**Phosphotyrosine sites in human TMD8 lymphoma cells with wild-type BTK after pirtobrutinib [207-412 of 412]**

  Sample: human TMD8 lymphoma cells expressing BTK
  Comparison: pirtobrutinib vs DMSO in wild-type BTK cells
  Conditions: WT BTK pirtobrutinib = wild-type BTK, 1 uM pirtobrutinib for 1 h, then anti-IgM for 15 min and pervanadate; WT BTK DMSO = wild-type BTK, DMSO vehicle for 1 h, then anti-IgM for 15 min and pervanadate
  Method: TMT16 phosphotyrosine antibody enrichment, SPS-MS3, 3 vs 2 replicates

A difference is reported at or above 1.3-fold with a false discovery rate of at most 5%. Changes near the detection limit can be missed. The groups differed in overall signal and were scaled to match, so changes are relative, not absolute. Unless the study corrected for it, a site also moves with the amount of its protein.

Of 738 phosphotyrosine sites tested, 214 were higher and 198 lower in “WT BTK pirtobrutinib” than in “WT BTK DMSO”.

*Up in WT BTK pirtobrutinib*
  SLC2A5 Y485 – Solute carrier family 2, facilitated glucose transporter member 5 [P22732]  1.9-fold, 3/3 agree
  TTYH2 Y494 – Protein tweety homolog 2 [Q9BSA4]  1.9-fold, 3/3 agree
  LCP1 Y48 – Plastin-2 [P13796]  1.9-fold, 3/3 agree
  NEDD9 Y166 – Enhancer of filamentation 1 [Q14511]  1.9-fold, 3/3 agree
  PTPN6 Y541 – Tyrosine-protein phosphatase non-receptor type 6 [P29350]  1.9-fold, 3/3 agree
  STRIP1 Y373 – Striatin-interacting protein 1 [Q5VSL9]  1.9-fold, 3/3 agree
  EZR Y354 – Ezrin [P15311]  1.8-fold, 3/3 agree
  STK4 Y433 – Serine/threonine-protein kinase 4 [Q13043]  1.8-fold, 3/3 agree
  VPS50 Y597 – Syndetin [Q96JG6]  1.8-fold, 3/3 agree
  PAG1 Y163 – Phosphoprotein associated with glycosphingolipid-enriched microdomains 1 [Q9NWQ8]  1.8-fold, 3/3 agree
  MAP1B Y1410 – Microtubule-associated protein 1B [P46821]  1.8-fold, 3/3 agree
  PIK3C2A Y73 – Phosphatidylinositol 4-phosphate 3-kinase C2 domain-containing subunit alpha [O00443]  1.8-fold, 3/3 agree
  SYK Y352 – Tyrosine-protein kinase SYK [P43405]  1.8-fold, 3/3 agree
  USP22 Y524 – Ubiquitin carboxyl-terminal hydrolase 22 [Q9UPT9]  1.8-fold, 3/3 agree
  PDLIM1 Y321 – PDZ and LIM domain protein 1 [O00151]  1.8-fold, 3/3 agree
  XRN1 Y369 – 5'-3' exoribonuclease 1 [Q8IZH2]  1.8-fold, 3/3 agree
  SART1 Y102 – U4/U6.U5 tri-snRNP-associated protein 1 [O43290]  1.8-fold, 3/3 agree
  IRF4 Y62 – Interferon regulatory factor 4 [Q15306]  1.8-fold, 3/3 agree
  FXR2 Y614 – RNA-binding protein FXR2 [P51116]  1.8-fold, 3/3 agree
  FRMD4A Y620 – FERM domain-containing protein 4A [Q9P2Q2]  1.8-fold, 3/3 agree
  CATSPERG Y507 – Cation channel sperm-associated auxiliary subunit gamma [Q6ZRH7]  1.8-fold, 3/3 agree
  RPS3A Y256 – Small ribosomal subunit protein eS1 [P61247]  1.7-fold, 3/3 agree
  FRYL Y93 – Protein furry homolog-like [O94915]  1.7-fold, 3/3 agree
  MAP1B Y2090 – Microtubule-associated protein 1B [P46821]  1.7-fold, 3/3 agree
  AHNAK Y964 – Neuroblast differentiation-associated protein AHNAK [Q09666]  1.7-fold, 3/3 agree
  MAPK10 Y223 – Mitogen-activated protein kinase 10 [P53779]  1.7-fold, 3/3 agree
  LARP1B Y172 – La-related protein 1B [Q659C4]  1.7-fold, 3/3 agree
  AHNAK Y1469 – Neuroblast differentiation-associated protein AHNAK [Q09666]  1.7-fold, 3/3 agree
  ACSL4 Y582 – Long-chain-fatty-acid--CoA ligase 4 [O60488]  1.7-fold, 3/3 agree
  WNK1 Y2276 – Serine/threonine-protein kinase WNK1 [Q9H4A3]  1.7-fold, 3/3 agree
  TRAF4 Y63 – TNF receptor-associated factor 4 [Q9BUZ4]  1.7-fold, 3/3 agree
  RBCK1 Y330 – RanBP-type and C3HC4-type zinc finger-containing protein 1 [Q9BYM8]  1.7-fold, 3/3 agree
  TPM2 Y261 – Tropomyosin beta chain [P07951]  1.7-fold, 3/3 agree
  TTLL12 Y508 – Tubulin--tyrosine ligase-like protein 12 [Q14166]  1.7-fold, 3/3 agree
  SLC9A9 Y631 – Sodium/hydrogen exchanger 9 [Q8IVB4]  1.7-fold, 3/3 agree
  LTV1 Y301 – Protein LTV1 homolog [Q96GA3]  1.7-fold, 3/3 agree
  MOB1B Y26 – MOB kinase activator 1B [Q7L9L4]  1.7-fold, 3/3 agree
  PTTG1 Y111 – Securin [O95997]  1.7-fold, 3/3 agree
  EIF4B Y211 – Eukaryotic translation initiation factor 4B [P23588]  1.7-fold, 3/3 agree
  PABPC1 Y291 – Polyadenylate-binding protein 1 [P11940]  1.7-fold, 3/3 agree
  G6PD Y507 – Glucose-6-phosphate 1-dehydrogenase [P11413]  1.6-fold, 3/3 agree
  PTPN6 Y301 – Tyrosine-protein phosphatase non-receptor type 6 [P29350]  1.6-fold, 3/3 agree
  HNRNPR Y434 – Heterogeneous nuclear ribonucleoprotein R [O43390]  1.6-fold, 3/3 agree
  EPHA4 Y602 – Ephrin type-A receptor 4 [P54764]  1.6-fold, 3/3 agree
  LARP1 Y699 – La-related protein 1 [Q6PKG0]  1.6-fold, 3/3 agree
  TMEM192 Y213 – Transmembrane protein 192 [Q8IY95]  1.6-fold, 3/3 agree
  SLTM Y297 – SAFB-like transcription modulator [Q9NWH9]  1.6-fold, 3/3 agree
  MYCBP2 Y2707 – E3 ubiquitin-protein ligase MYCBP2 [O75592]  1.6-fold, 3/3 agree
  RABGAP1L Y455 – Rab GTPase-activating protein 1-like [Q5R372]  1.6-fold, 3/3 agree
  ITSN2 Y968 – Intersectin-2 [Q9NZM3]  1.6-fold, 3/3 agree
  TOP1 Y125 – DNA topoisomerase 1 [P11387]  1.6-fold, 3/3 agree
  PLCG2 Y1217 – 1-phosphatidylinositol 4,5-bisphosphate phosphodiesterase gamma-2 [P16885]  1.6-fold, 3/3 agree
  ATXN2L Y277 – Ataxin-2-like protein [Q8WWM7]  1.6-fold, 3/3 agree
  DIS3L2 Y137 – DIS3-like exonuclease 2 [Q8IYB7]  1.6-fold, 3/3 agree
  TOM1 Y386 – Target of Myb1 membrane trafficking protein [O60784]  1.6-fold, 3/3 agree
  SON Y1790 – Protein SON [P18583]  1.6-fold, 3/3 agree
  MAP1B Y1830 – Microtubule-associated protein 1B [P46821]  1.6-fold, 3/3 agree
  AHNAK Y715 – Neuroblast differentiation-associated protein AHNAK [Q09666]  1.6-fold, 3/3 agree
  MAP1B Y1955 – Microtubule-associated protein 1B [P46821]  1.5-fold, 3/3 agree
  PJA2 Y63 – E3 ubiquitin-protein ligase Praja-2 [O43164]  1.5-fold, 3/3 agree
  KIF26B Y1677 – Kinesin-like protein KIF26B [Q2KJY2]  1.5-fold, 3/3 agree
  HABP4 Y339 – Intracellular hyaluronan-binding protein 4 [Q5JVS0]  1.5-fold, 3/3 agree
  TP53BP2 Y791 – Apoptosis-stimulating of p53 protein 2 [Q13625]  1.5-fold, 3/3 agree
  IQGAP1 Y654 – Ras GTPase-activating-like protein IQGAP1 [P46940]  1.5-fold, 3/3 agree
  RAD21 Y211 – Double-strand-break repair protein rad21 homolog [O60216]  1.5-fold, 3/3 agree
  DNAJC2 Y548 – DnaJ homolog subfamily C member 2 [Q99543]  1.5-fold, 3/3 agree
  ARHGAP25 Y167 – Rho GTPase-activating protein 25 [P42331]  1.5-fold, 3/3 agree
  DOK1 Y449 – Docking protein 1 [Q99704]  1.5-fold, 3/3 agree
  IKZF3 Y93 – Zinc finger protein Aiolos [Q9UKT9]  1.5-fold, 3/3 agree
  HERC1 Y2688 – Probable E3 ubiquitin-protein ligase HERC1 [Q15751]  1.5-fold, 3/3 agree
  HSP90AA1 Y627 – Heat shock protein HSP 90-alpha [P07900]  1.5-fold, 3/3 agree
  ALDOC Y364 – Fructose-bisphosphate aldolase C [P09972]  1.5-fold, 3/3 agree
  DCTN4 Y173 – Dynactin subunit 4 [Q9UJW0]  1.5-fold, 3/3 agree
  STAM2 Y374 – Signal transducing adapter molecule 2 [O75886]  1.5-fold, 3/3 agree
  SEPTIN7 Y319 – Septin-7 [Q16181]  1.5-fold, 3/3 agree
  SLC4A2 Y73 – Anion exchange protein 2 [P04920]  1.5-fold, 3/3 agree
  ISCU Y43 – Iron-sulfur cluster assembly enzyme ISCU [Q9H1K1]  1.4-fold, 3/3 agree
  MYCBP2 Y3484 – E3 ubiquitin-protein ligase MYCBP2 [O75592]  1.4-fold, 3/3 agree
  USP15 Y271 – Ubiquitin carboxyl-terminal hydrolase 15 [Q9Y4E8]  1.4-fold, 3/3 agree
  ANKHD1 Y1625 – Ankyrin repeat and KH domain-containing protein 1 [Q8IWZ3]  1.4-fold, 3/3 agree
  KLC2 Y434 – Kinesin light chain 2 [Q9H0B6]  1.4-fold, 3/3 agree
  PPP1CA Y255 – Serine/threonine-protein phosphatase PP1-alpha catalytic subunit [P62136]  1.4-fold, 3/3 agree
  SH2D3C Y183 – SH2 domain-containing protein 3C [Q8N5H7]  1.4-fold, 3/3 agree
  OPTN Y356 – Optineurin [Q96CV9]  1.4-fold, 3/3 agree
  SEC16A Y1339 – Protein transport protein Sec16A [O15027]  1.4-fold, 3/3 agree
  SWAP70 Y517 – Switch-associated protein 70 [Q9UH65]  1.4-fold, 3/3 agree
  RPL3 Y307 – Large ribosomal subunit protein uL3 [P39023]  1.4-fold, 3/3 agree
  CSK Y184 – Tyrosine-protein kinase CSK [P41240]  1.4-fold, 3/3 agree
  EZR Y424 – Ezrin [P15311]  1.4-fold, 3/3 agree
  PTPN6 Y306 – Tyrosine-protein phosphatase non-receptor type 6 [P29350]  1.4-fold, 3/3 agree
  IQGAP2 Y630 – Ras GTPase-activating-like protein IQGAP2 [Q13576]  1.4-fold, 3/3 agree
  FMNL2 Y1044 – Formin-like protein 2 [Q96PY5]  1.4-fold, 3/3 agree
  ERBIN Y884 – Erbin [Q96RT1]  1.4-fold, 3/3 agree
  SKA3 Y310 – Spindle and kinetochore-associated protein 3 [Q8IX90]  1.4-fold, 3/3 agree
  AHNAK Y836 – Neuroblast differentiation-associated protein AHNAK [Q09666]  1.4-fold, 3/3 agree
  RPTOR Y692 – Regulatory-associated protein of mTOR [Q8N122]  1.4-fold, 3/3 agree
  ARHGAP25 Y502 – Rho GTPase-activating protein 25 [P42331]  1.4-fold, 3/3 agree
  MAP1B Y2042 – Microtubule-associated protein 1B [P46821]  1.4-fold, 3/3 agree
  MAP1B Y2023 – Microtubule-associated protein 1B [P46821]  1.4-fold, 3/3 agree
  ZC3HAV1 Y77 – Zinc finger CCCH-type antiviral protein 1 [Q7Z2W4]  1.4-fold, 3/3 agree
  PTPN6 Y564 – Tyrosine-protein phosphatase non-receptor type 6 [P29350]  1.4-fold, 3/3 agree
  PEAK1 Y531 – Inactive tyrosine-protein kinase PEAK1 [Q9H792]  1.4-fold, 3/3 agree
  MATR3 Y250 – Matrin-3 [P43243]  1.3-fold, 3/3 agree
  USP24 Y2024 – Ubiquitin carboxyl-terminal hydrolase 24 [Q9UPU5]  1.3-fold, 3/3 agree
  TUBB Y340 – Tubulin beta chain [P07437]  1.3-fold, 3/3 agree
  NEK9 Y845 – Serine/threonine-protein kinase Nek9 [Q8TD19]  1.3-fold, 3/3 agree
  PTPN1 Y66 – Tyrosine-protein phosphatase non-receptor type 1 [P18031]  1.3-fold, 3/3 agree
  CDC42BPA Y474 – Serine/threonine-protein kinase MRCK alpha [Q5VT25]  1.3-fold, 3/3 agree
  PAK2 Y130 – Serine/threonine-protein kinase PAK 2 [Q13177]  1.3-fold, 3/3 agree
  EIF1AX Y106 – Eukaryotic translation initiation factor 1A, X-chromosomal [P47813]  1.3-fold, 3/3 agree
  LRRC59 Y203 – Leucine-rich repeat-containing protein 59 [Q96AG4]  1.3-fold, 3/3 agree

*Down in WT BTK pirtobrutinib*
  DNAJC7 Y38 – DnaJ homolog subfamily C member 7 [Q99615]  1.8-fold, 3/3 agree
  PLEKHA5 Y590 – Pleckstrin homology domain-containing family A member 5 [Q9HAU0]  1.8-fold, 3/3 agree
  SNX18 Y55 – Sorting nexin-18 [Q96RF0]  1.8-fold, 3/3 agree
  PABPC4 Y382 – Polyadenylate-binding protein 4 [Q13310]  1.8-fold, 3/3 agree
  DVL3 Y17 – Segment polarity protein dishevelled homolog DVL-3 [Q92997]  1.8-fold, 3/3 agree
  ANKLE2 Y206 – Ankyrin repeat and LEM domain-containing protein 2 [Q86XL3]  1.8-fold, 3/3 agree
  URI1 Y403 – Unconventional prefoldin RPB5 interactor 1 [O94763]  1.8-fold, 3/3 agree
  PHF14 Y623 – PHD finger protein 14 [O94880]  1.8-fold, 3/3 agree
  STAT6 Y19 – Signal transducer and activator of transcription 6 [P42226]  1.8-fold, 3/3 agree
  GIGYF1 Y935 – GRB10-interacting GYF protein 1 [O75420]  1.8-fold, 3/3 agree
  HNRNPM Y681 – Heterogeneous nuclear ribonucleoprotein M [P52272]  1.8-fold, 3/3 agree
  SMARCA5 Y742 – SWI/SNF-related matrix-associated actin-dependent regulator of chromatin subfamily A member 5 [O60264]  1.7-fold, 3/3 agree
  ARHGAP4 Y483 – Rho GTPase-activating protein 4 [P98171]  1.7-fold, 3/3 agree
  RUVBL2 Y172 – RuvB-like 2 [Q9Y230]  1.7-fold, 3/3 agree
  HCLS1 Y222 – Hematopoietic lineage cell-specific protein [P14317]  1.7-fold, 3/3 agree
  ZNRD2 Y69 – Protein ZNRD2 [O60232]  1.7-fold, 3/3 agree
  FKBP15 Y605 – FK506-binding protein 15 [Q5T1M5]  1.7-fold, 3/3 agree
  RPS8 Y117 – Small ribosomal subunit protein eS8 [P62241]  1.7-fold, 3/3 agree
  CFAP20 Y184 – Cilia- and flagella-associated protein 20 [Q9Y6A4]  1.7-fold, 3/3 agree
  POLR2B Y845 – DNA-directed RNA polymerase II subunit RPB2 [P30876]  1.7-fold, 3/3 agree
  LARP4B Y332 – La-related protein 4B [Q92615]  1.7-fold, 3/3 agree
  NUP214 Y1145 – Nuclear pore complex protein Nup214 [P35658]  1.7-fold, 2/2 agree
  MPRIP Y986 – Myosin phosphatase Rho-interacting protein [Q6WCQ1]  1.7-fold, 3/3 agree
  ASCC1 Y326 – Activating signal cointegrator 1 complex subunit 1 [Q8N9N2]  1.7-fold, 3/3 agree
  GEMIN4 Y284 – Gem-associated protein 4 [P57678]  1.7-fold, 3/3 agree
  PLCG2 Y753 – 1-phosphatidylinositol 4,5-bisphosphate phosphodiesterase gamma-2 [P16885]  1.7-fold, 3/3 agree
  FUBP3 Y53 – Far upstream element-binding protein 3 [Q96I24]  1.7-fold, 3/3 agree
  RANBP1 Y103 – Ran-specific GTPase-activating protein [P43487]  1.7-fold, 3/3 agree
  MIA2 Y1111 – Melanoma inhibitory activity protein 2 [Q96PC5]  1.7-fold, 3/3 agree
  TUT7 Y77 – Terminal uridylyltransferase 7 [Q5VYS8]  1.7-fold, 3/3 agree
  HELZ Y1326 – Probable helicase with zinc finger domain [P42694]  1.7-fold, 3/3 agree
  HDLBP Y582 – Vigilin [Q00341]  1.7-fold, 3/3 agree
  POLR2B Y92 – DNA-directed RNA polymerase II subunit RPB2 [P30876]  1.7-fold, 3/3 agree
  DNAJB4 Y172 – DnaJ homolog subfamily B member 4 [Q9UDY4]  1.7-fold, 3/3 agree
  NFATC2 Y752 – Nuclear factor of activated T-cells, cytoplasmic 2 [Q13469]  1.6-fold, 3/3 agree
  PUM2 Y662 – Pumilio homolog 2 [Q8TB72]  1.6-fold, 3/3 agree
  PIH1D1 Y194 – PIH1 domain-containing protein 1 [Q9NWS0]  1.6-fold, 3/3 agree
  PTOV1 Y286 – Prostate tumor-overexpressed gene 1 protein [Q86YD1]  1.6-fold, 3/3 agree
  DPYSL2 Y499 – Dihydropyrimidinase-related protein 2 [Q16555]  1.6-fold, 3/3 agree
  SZRD1 Y95 – SUZ RNA-binding domain-containing [Q7Z422]  1.6-fold, 3/3 agree
  NPM1 Y271 – Nucleophosmin [P06748]  1.6-fold, 3/3 agree
  RB1 Y805 – Retinoblastoma-associated protein [P06400]  1.6-fold, 3/3 agree
  BTK Y223 – Tyrosine-protein kinase BTK [Q06187]  1.6-fold, 3/3 agree
  RPS14 Y72 – Small ribosomal subunit protein uS11 [P62263]  1.6-fold, 3/3 agree
  MYH10 Y22 – Myosin-10 [P35580]  1.6-fold, 3/3 agree
  UBR4 Y4096 – E3 ubiquitin-protein ligase UBR4 [Q5T4S7]  1.6-fold, 3/3 agree
  ZNF330 Y253 – Zinc finger protein 330 [Q9Y3S2]  1.6-fold, 3/3 agree
  PABPC4 Y297 – Polyadenylate-binding protein 4 [Q13310]  1.6-fold, 3/3 agree
  SLU7 Y297 – Pre-mRNA-splicing factor SLU7 [O95391]  1.6-fold, 3/3 agree
  INTS7 Y935 – Integrator complex subunit 7 [Q9NVH2]  1.6-fold, 3/3 agree
  CTTNBP2NL Y447 – CTTNBP2 N-terminal-like protein [Q9P2B4]  1.6-fold, 3/3 agree
  TAB1 Y394 – TGF-beta-activated kinase 1 and MAP3K7-binding protein 1 [Q15750]  1.6-fold, 3/3 agree
  SUGT1 Y61 – Protein SGT1 homolog [Q9Y2Z0]  1.6-fold, 3/3 agree
  UBA1 Y60 – Ubiquitin-like modifier-activating enzyme 1 [P22314]  1.6-fold, 3/3 agree
  UBR5 Y1746 – E3 ubiquitin-protein ligase UBR5 [O95071]  1.5-fold, 3/3 agree
  SNRNP70 Y136 – U1 small nuclear ribonucleoprotein 70 kDa [P08621]  1.5-fold, 3/3 agree
  EFHD2 Y83 – EF-hand domain-containing protein D2 [Q96C19]  1.5-fold, 3/3 agree
  AKAP8 Y311 – A-kinase anchor protein 8 [O43823]  1.5-fold, 3/3 agree
  NAA35 Y646 – N-alpha-acetyltransferase 35, NatC auxiliary subunit [Q5VZE5]  1.5-fold, 3/3 agree
  MELK Y427 – Maternal embryonic leucine zipper kinase [Q14680]  1.5-fold, 3/3 agree
  CEP170 Y963 – Centrosomal protein of 170 kDa [Q5SW79]  1.5-fold, 3/3 agree
  IKZF1 Y413 – DNA-binding protein Ikaros [Q13422]  1.5-fold, 3/3 agree
  PPP1R12A Y549 – Protein phosphatase 1 regulatory subunit 12A [O14974]  1.5-fold, 3/3 agree
  PLCG2 Y495 – 1-phosphatidylinositol 4,5-bisphosphate phosphodiesterase gamma-2 [P16885]  1.5-fold, 3/3 agree
  IRF4 Y192 – Interferon regulatory factor 4 [Q15306]  1.5-fold, 3/3 agree
  IKZF1 Y293 – DNA-binding protein Ikaros [Q13422]  1.5-fold, 3/3 agree
  SF3A2 Y155 – Splicing factor 3A subunit 2 [Q15428]  1.5-fold, 3/3 agree
  ZNF766 Y131 – Zinc finger protein 766 [Q5HY98]  1.5-fold, 3/3 agree
  LPP Y346 – Lipoma-preferred partner [Q93052]  1.5-fold, 3/3 agree
  PCM1 Y1757 – Pericentriolar material 1 protein [Q15154]  1.5-fold, 3/3 agree
  PLEC Y4615 – Plectin [Q15149]  1.5-fold, 3/3 agree
  DDX20 Y756 – Probable ATP-dependent RNA helicase DDX20 [Q9UHI6]  1.5-fold, 3/3 agree
  TRAPPC8 Y248 – Trafficking protein particle complex subunit 8 [Q9Y2L5]  1.5-fold, 3/3 agree
  N4BP2 Y652 – NEDD4-binding protein 2 [Q86UW6]  1.5-fold, 3/3 agree
  ZNF324B Y143 – Zinc finger protein 324B [Q6AW86]  1.5-fold, 3/3 agree
  PRPF8 Y2091 – Pre-mRNA-processing-splicing factor 8 [Q6P2Q9]  1.5-fold, 3/3 agree
  DVL2 Y27 – Segment polarity protein dishevelled homolog DVL-2 [O14641]  1.5-fold, 3/3 agree
  THRAP3 Y328 – Thyroid hormone receptor-associated protein 3 [Q9Y2W1]  1.5-fold, 3/3 agree
  KIF14 Y1023 – Kinesin-like protein KIF14 [Q15058]  1.5-fold, 3/3 agree
  GEMIN5 Y1039 – Gem-associated protein 5 [Q8TEQ6]  1.5-fold, 3/3 agree
  CENPF Y158 – Centromere protein F [P49454]  1.4-fold, 3/3 agree
  HNRNPH1 Y372 – Heterogeneous nuclear ribonucleoprotein H [P31943]  1.4-fold, 3/3 agree
  UBAP2 Y862 – Ubiquitin-associated protein 2 [Q5T6F2]  1.4-fold, 3/3 agree
  PPIP5K2 Y1184 – Inositol hexakisphosphate and diphosphoinositol-pentakisphosphate kinase 2 [O43314]  1.4-fold, 3/3 agree
  PPP1R12A Y496 – Protein phosphatase 1 regulatory subunit 12A [O14974]  1.4-fold, 3/3 agree
  ANKHD1 Y1661 – Ankyrin repeat and KH domain-containing protein 1 [Q8IWZ3]  1.4-fold, 3/3 agree
  CKAP2 Y599 – Cytoskeleton-associated protein 2 [Q8WWK9]  1.4-fold, 3/3 agree
  ANKLE2 Y476 – Ankyrin repeat and LEM domain-containing protein 2 [Q86XL3]  1.4-fold, 3/3 agree
  EIF3B Y768 – Eukaryotic translation initiation factor 3 subunit B [P55884]  1.4-fold, 3/3 agree
  BTK Y461 – Tyrosine-protein kinase BTK [Q06187]  1.3-fold, 3/3 agree
  PREX1 Y525 – Phosphatidylinositol 3,4,5-trisphosphate-dependent Rac exchanger 1 protein [Q8TCU6]  1.3-fold, 3/3 agree
  EXOC4 Y247 – Exocyst complex component 4 [Q96A65]  1.3-fold, 3/3 agree
  PLIN3 Y95 – Perilipin-3 [O60664]  1.3-fold, 3/3 agree
  PSTPIP2 Y288 – Proline-serine-threonine phosphatase-interacting protein 2 [Q9H939]  1.3-fold, 3/3 agree
  EXOSC10 Y818 – Exosome complex component 10 [Q01780]  1.3-fold, 3/3 agree